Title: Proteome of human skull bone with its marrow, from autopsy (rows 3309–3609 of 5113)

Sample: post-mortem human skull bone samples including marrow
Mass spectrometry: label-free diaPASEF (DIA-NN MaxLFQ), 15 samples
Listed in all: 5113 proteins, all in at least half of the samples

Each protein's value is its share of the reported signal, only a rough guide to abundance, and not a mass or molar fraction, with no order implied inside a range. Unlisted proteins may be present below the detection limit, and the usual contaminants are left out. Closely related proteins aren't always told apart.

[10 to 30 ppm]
Mth938 domain-containing protein (AAMDC); Alanyl-tRNA editing protein Aarsd1 (AARSD1); Iron-sulfur clusters transporter ABCB7, mitochondrial (ABCB7); Lysophosphatidylserine lipase ABHD12 (ABHD12); Abl interactor 1 (ABI1); Aminoacylase-1 (ACY1); Acylphosphatase-1 (ACYP1); Disintegrin and metalloproteinase domain-containing protein 15 (ADAM15); ADP-ribosylhydrolase ARH3 (ADPRS); Proteasomal ubiquitin receptor ADRM1 (ADRM1); ATPase family gene 2 protein homolog A (AFG2A); 1-acyl-sn-glycerol-3-phosphate acyltransferase beta (AGPAT2); Axin interactor, dorsalization-associated protein (AIDA); Adenylate kinase 4, mitochondrial (AK4).
Aldo-keto reductase family 7 member A3 (AKR7A3); Acyloxyacyl hydrolase (AOAH); AP-5 complex subunit sigma-1 (AP5S1); Methylthioribulose-1-phosphate dehydratase (APIP); Rho guanine nucleotide exchange factor 18 (ARHGEF18); ADP-ribosylation factor-like protein 1 (ARL1); Asparagine synthetase [glutamine-hydrolyzing] (ASNS); Outer mitochondrial transmembrane helix translocase (ATAD1); ATPase family AAA domain-containing protein 3C (ATAD3C/ATAD3A); Autophagy-related protein 16-1 (ATG16L1); Cysteine protease ATG4B (ATG4B); Sarcoplasmic/endoplasmic reticulum calcium ATPase 1 (ATP2A1); V-type proton ATPase subunit d 2 (ATP6V0D2); ATP synthase mitochondrial F1 complex assembly factor 1 (ATPAF1).
Beta-1,4-galactosyltransferase 1 (B4GALT1); Bromodomain adjacent to zinc finger domain protein 1A (BAZ1A); Branched-chain-amino-acid aminotransferase, mitochondrial (BCAT2); Biogenesis of lysosome-related organelles complex 1 subunit 1 (BLOC1S1); Ribosome biogenesis protein BRX1 homolog (BRIX1); Transmembrane protein C16orf54 (C16orf54); Voltage-dependent L-type calcium channel subunit beta-1 (CACNB1); Cell adhesion molecule 2 (CADM2); Soluble calcium-activated nucleotidase 1 (CANT1); E3 ubiquitin-protein ligase CBL (CBL); Chromobox protein homolog 5 (CBX5); Coiled-coil and C2 domain-containing protein 1A (CC2D1A); Girdin (CCDC88A); Myeloid cell surface antigen CD33 (CD33).
Cyclin-dependent kinase 9 (CDK9); Cell adhesion molecule CEACAM1 (CEACAM1); Cell surface hyaluronidase CEMIP2 (CEMIP2); Complement factor D (CFD); Charged multivesicular body protein 7 (CHMP7); Carbohydrate sulfotransferase 14 (CHST14); Anamorsin (CIAPIN1); H(+)/Cl(-) exchange transporter 7 (CLCN7); Mitochondrial disaggregase (CLPB); ATP-dependent clpX-like chaperone, mitochondrial (CLPX); CCHC-type zinc finger nucleic acid binding protein (CNBP); Protein canopy homolog 4 (CNPY4); Conserved oligomeric Golgi complex subunit 7 (COG7); COMM domain-containing protein 4 (COMMD4).
Cartilage oligomeric matrix protein (COMP); COP9 signalosome complex subunit 7b (COPS7B); 2-methoxy-6-polyprenyl-1,4-benzoquinol methylase, mitochondrial (COQ5); Ubiquinone biosynthesis monooxygenase COQ6, mitochondrial (COQ6); Carboxypeptidase D (CPD); Quinone oxidoreductase-like protein 1 (CRYZL1); Cysteine and glycine-rich protein 1 (CSRP1); Pre-mRNA-splicing factor CWC22 homolog (CWC22); CYFIP-related Rac1 interactor A (CYRIA); Disabled homolog 2 (DAB2); Death-associated protein kinase 1 (DAPK1); ATP-dependent RNA helicase DDX19A (DDX19A); ATP-dependent RNA helicase DDX24 (DDX24); Derlin-1 (DERL1).
Dehydrogenase/reductase SDR family member 7B (DHRS7B); 2-oxoadipate dehydrogenase complex component E1 (DHTKD1); Dedicator of cytokinesis protein 10 (DOCK10); Docking protein 2 (DOK2); Dr1-associated corepressor (DRAP1); Eukaryotic translation initiation factor 4 gamma 3 (EIF4G3); Elongator complex protein 1 (ELP1); Embigin (EMB); ER membrane protein complex subunit 8 (EMC8); Echinoderm microtubule-associated protein-like 1 (EML1); DNA excision repair protein ERCC-6-like (ERCC6L); Erythroid membrane-associated protein (ERMAP); Exocyst complex component 1 (EXOC1); Exocyst complex component 7 (EXOC7).
Exosome complex component RRP4 (EXOSC2); Exosome complex component RRP43 (EXOSC8); Fatty acyl-CoA reductase 1 (FAR1); F-box only protein 22 (FBXO22); NADPH:adrenodoxin oxidoreductase, mitochondrial (FDXR); Large ribosomal subunit protein mL64 (GADD45GIP1); N-acetylgalactosamine kinase (GALK2); Polypeptide N-acetylgalactosaminyltransferase 2 (GALNT2); Glycine amidinotransferase, mitochondrial (GATM); Gamma-glutamylcyclotransferase (GGCT); Geranylgeranyl pyrophosphate synthase (GGPS1); Growth hormone-inducible transmembrane protein (GHITM); Guanine nucleotide-binding protein subunit alpha-11 (GNA11/GNAQ); GPI-anchor transamidase component GPAA1 (GPAA1).
Gephyrin (GPHN); Phosphatidylinositol-glycan-specific phospholipase D (GPLD1); G protein-coupled receptor kinase 6 (GRK6); Maleylacetoacetate isomerase (GSTZ1); General transcription factor 3C polypeptide 1 (GTF3C1); Hemoglobin subunit gamma-2 (HBG2); Haloacid dehalogenase-like hydrolase domain-containing 5 (HDHD5); Protein HGH1 homolog (HGH1); Huntingtin-interacting protein 1 (HIP1); Haptoglobin-related protein (HPR); Heparanase (HPSE); Heat shock factor-binding protein 1 (HSBP1); Isopentenyl-diphosphate Delta-isomerase 1 (IDI1); Immunoglobulin lambda variable 9-49 (IGLV9-49).
Importin-4 (IPO4); Iron-sulfur cluster assembly 2 homolog, mitochondrial (ISCA2); Ubiquitin-like protein ISG15 (ISG15); Inter-alpha-trypsin inhibitor heavy chain H5 (ITIH5); Alpha-ketoglutarate dehydrogenase component 4 (KGD4); Keratin, type II cytoskeletal 8 (KRT8); Serine beta-lactamase-like protein LACTB, mitochondrial (LACTB); Ragulator complex protein LAMTOR1 (LAMTOR1); Ragulator complex protein LAMTOR4 (LAMTOR4); LanC-like protein 2 (LANCL2); Leucine--tRNA ligase, mitochondrial (LARS2); LIM domain-binding protein 3 (LDB3); DNA ligase 1 (LIG1); Protein lin-7 homolog A (LIN7A).
Lipase maturation factor 2 (LMF2); Leucine-rich repeat and calponin homology domain-containing protein 4 (LRCH4); Leucine-rich repeat-containing protein 25 (LRRC25); E3 ubiquitin-protein transferase MAEA (MAEA); Mitogen-activated protein kinase kinase kinase 4 (MAP3K4); MAP kinase-activated protein kinase 2 (MAPKAPK2); Membrane-bound acylglycerophosphatidylinositol O-acyltransferase MBOAT7 (MBOAT7); Mediator of RNA polymerase II transcription subunit 11 (MED11); Mediator of RNA polymerase II transcription subunit 12 (MED12); Alpha-1,6-mannosyl-glycoprotein 2-beta-N-acetylglucosaminyltransferase (MGAT2); MICOS complex subunit MIC10 (MICOS10); Calcium uptake protein 1, mitochondrial (MICU1); Protein MIX23 (MIX23); Multimerin-2 (MMRN2).
Myosin phosphatase Rho-interacting protein (MPRIP); Methylthioribose-1-phosphate isomerase (MRI1); Maestro heat-like repeat-containing protein family member 2B (MROH2B); Large ribosomal subunit protein uL13m (MRPL13); Large ribosomal subunit protein uL18m (MRPL18); Large ribosomal subunit protein uL22m (MRPL22); Large ribosomal subunit protein uL23m (MRPL23); Large ribosomal subunit protein mL49 (MRPL49); Large ribosomal subunit protein mL63 (MRPL57); Small ribosomal subunit protein mS25 (MRPS25); Small ribosomal subunit protein mS31 (MRPS31); Small ribosomal subunit protein uS7m (MRPS7); Small ribosomal subunit protein uS9m (MRPS9); Ribosome-recycling factor, mitochondrial (MRRF).
Myosin-13 (MYH13); Unconventional myosin-VI (MYO6); Neurobeachin-like protein 2 (NBEAL2); Nuclear cap-binding protein subunit 1 (NCBP1); Nuclear receptor corepressor 1 (NCOR1); Protein NDRG2 (NDRG2); Nectin-2 (NECTIN2); E3 ubiquitin-protein ligase NEDD4 (NEDD4); Neurofilament medium polypeptide (NEFM); Negative elongation factor B (NELFB); Negative elongation factor C/D (NELFCD); NHL repeat-containing protein 2 (NHLRC2); Nucleolar and coiled-body phosphoprotein 1 (NOLC1); NAD(P)H dehydrogenase [quinone] 1 (NQO1).
Nuclear receptor-binding factor 2 (NRBF2); Nuclear receptor-binding protein (NRBP1); 5'(3')-deoxyribonucleotidase, cytosolic type (NT5C); Nuclear pore complex protein Nup107 (NUP107); Obscurin (OBSCN); tRNA N6-adenosine threonylcarbamoyltransferase (OSGEP); Oligosaccharyltransferase complex subunit OSTC (OSTC); Bifunctional 3'-phosphoadenosine 5'-phosphosulfate synthase 1 (PAPSS1); Profilin-3 (PFN3); GPI-anchor transamidase (PIGK); Phosphatidylinositol 4,5-bisphosphate 3-kinase catalytic subunit gamma isoform (PIK3CG); Phosphoinositide 3-kinase regulatory subunit 4 (PIK3R4); Phosphatidylinositol 5-phosphate 4-kinase type-2 gamma (PIP4K2C); Phospholipase A2, membrane associated (PLA2G2A).
1-phosphatidylinositol 4,5-bisphosphate phosphodiesterase beta-2 (PLCB2); 1-phosphatidylinositol 4,5-bisphosphate phosphodiesterase delta-1 (PLCD1); Bifunctional polynucleotide phosphatase/kinase (PNKP); Patatin-like phospholipase domain-containing protein 6 (PNPLA6); Protein O-glucosyltransferase 1 (POGLUT1); DNA-directed RNA polymerases I and III subunit RPAC1 (POLR1C); DNA-directed RNA polymerases I, II, and III subunit RPABC3 (POLR2H); Phosphopantothenoylcysteine decarboxylase (PPCDC); Peptidyl-prolyl cis-trans isomerase-like 3 (PPIL3); Protein phosphatase 1 regulatory subunit 12A (PPP1R12A); Serine/threonine-protein phosphatase 2A 65 kDa regulatory subunit A beta isoform (PPP2R1B); Serine/threonine-protein phosphatase 2B catalytic subunit beta isoform (PPP3CB); Serine/threonine-protein phosphatase 5 (PPP5C); Serine/threonine-protein phosphatase 6 regulatory subunit 3 (PPP6R3).
DNA primase small subunit (PRIM1); Interferon-inducible double-stranded RNA-dependent protein kinase activator A (PRKRA); Serine/threonine-protein kinase PRP4 homolog (PRP4K); Proteasome assembly chaperone 1 (PSMG1); N-acetyltaurine hydrolase (PTER); Prostaglandin reductase 1 (PTGR1); Tyrosine-protein phosphatase non-receptor type 23 (PTPN23); Receptor-type tyrosine-protein phosphatase beta (PTPRB); Peroxisomal membrane protein 2 (PXMP2); Ras-related protein Rab-38 (RAB38/RAB32); mRNA export factor RAE1 (RAE1); RalA-binding protein 1 (RALBP1); Ral GTPase-activating protein subunit beta (RALGAPB); Ran-binding protein 10 (RANBP10).
Probable arginine--tRNA ligase, mitochondrial (RARS2); RAS guanyl-releasing protein 2 (RASGRP2); REST corepressor 1 (RCOR1); Refilin-B (RFLNB); Rho-related GTP-binding protein RhoB (RHOB); Mitochondrial Rho GTPase 1 (RHOT1); Regulator of microtubule dynamics protein 1 (RMDN1); Ribonuclease K6 (RNASE6); Ribonuclease H2 subunit B (RNASEH2B); mRNA cap guanine-N(7) methyltransferase (RNMT); Ras-related GTP-binding protein B (RRAGB/RRAGA); RNA polymerase-associated protein RTF1 homolog (RTF1); RUS family member 1 (RUSF1); Sterile alpha motif domain-containing protein 1 (SAMD1).
Secretory carrier-associated membrane protein 2 (SCAMP2); Scinderin (SCIN); Secernin-1 (SCRN1); N-terminal kinase-like protein (SCYL1); Nucleoporin SEH1 (SEH1L); Selenoprotein F (SELENOF); Selenoprotein H (SELENOH); Septin-1 (SEPTIN1); Splicing factor 1 (SF1); SH3 and PX domain-containing protein 2B (SH3PXD2B); NAD-dependent protein deacetylase sirtuin-2 (SIRT2); Urea transporter 1 (SLC14A1); Mitochondrial dicarboxylate carrier (SLC25A10); Mitochondrial glutamate carrier 2 (SLC25A18/SLC25A22).
Mitoferrin-1 (SLC25A37); Long-chain fatty acid transport protein 1 (SLC27A1); Long-chain fatty acid transport protein 4 (SLC27A4); Proton-coupled zinc antiporter SLC30A9, mitochondrial (SLC30A9); Choline transporter-like protein 1 (SLC44A1); SWI/SNF-related matrix-associated actin-dependent regulator of chromatin subfamily A member 4 (SMARCA4); SWI/SNF complex subunit SMARCC1 (SMARCC1); SNARE-associated protein Snapin (SNAPIN); Vacuolar-sorting protein SNF8 (SNF8); SNW domain-containing protein 1 (SNW1); Sorting nexin-9 (SNX9); Sorbin and SH3 domain-containing protein 2 (SORBS2); S1 RNA-binding domain-containing protein 1 (SRBD1); Proto-oncogene tyrosine-protein kinase Src (SRC).
Microtubule nucleation factor SSNA1 (SSNA1); Signal transducing adapter molecule 1 (STAM); Serine/threonine-protein kinase 26 (STK26); Striatin-3 (STRN3); Sulfotransferase 1A3 (SULT1A3/SULT1A4); Sulfite oxidase, mitochondrial (SUOX); Synapsin-1 (SYN1); E3 ubiquitin-protein ligase synoviolin (SYVN1); Translational activator of cytochrome c oxidase 1 (TACO1); Transcription initiation factor TFIID subunit 4 (TAF4); Transcription initiation factor TFIID subunit 9 (TAF9); Threonine--tRNA ligase, mitochondrial (TARS2); TBC1 domain family member 2B (TBC1D2B); Tubulin-specific chaperone cofactor E-like protein (TBCEL).
Peroxynitrite isomerase THAP4 (THAP4); Probable tRNA(His) guanylyltransferase (THG1L); THUMP domain-containing protein 1 (THUMPD1); Mitochondrial import inner membrane translocase subunit Tim8 A (TIMM8A); Protein lifeguard 3 (TMBIM1); Transmembrane protein 131-like (TMEM131L); Transmembrane protein 33 (TMEM33); Trimethyllysine dioxygenase, mitochondrial (TMLHE); Tumor necrosis factor alpha-induced protein 8-like protein 2 (TNFAIP8L2); Troponin C, slow skeletal and cardiac muscles (TNNC1); Target of Myb1 membrane trafficking protein (TOM1); Torsin-4A (TOR4A); TraB domain-containing protein (TRABD); E3 ubiquitin-protein ligase TRIM22 (TRIM22).
E3 ubiquitin-protein ligase TRIP12 (TRIP12); Telomerase RNA component interacting RNase (TRIR); Alpha-taxilin (TXLNA); UDP-N-acetylhexosamine pyrophosphorylase (UAP1); NEDD8-activating enzyme E1 catalytic subunit (UBA3); Vesicle transport protein USE1 (USE1); Ubiquitin carboxyl-terminal hydrolase 10 (USP10); Ubiquitin carboxyl-terminal hydrolase 11 (USP11); Ubiquitin carboxyl-terminal hydrolase 24 (USP24); Ubiquitin carboxyl-terminal hydrolase 47 (USP47); Vacuolar ATPase assembly protein VMA12 (VMA12); Vacuolar protein sorting-associated protein 33A (VPS33A); Vacuolar protein sorting-associated protein 45 (VPS45); Vesicle transport through interaction with t-SNAREs homolog 1A (VTI1A).
Wings apart-like protein homolog (WAPL); WD repeat-containing protein 44 (WDR44); WD repeat-containing protein 81 (WDR81); Zinc finger CCCH domain-containing protein 15 (ZC3H15); Zinc finger CCCH-type antiviral protein 1-like (ZC3HAV1L); Protein ZNRD2 (ZNRD2); Centromere/kinetochore protein zw10 homolog (ZW10).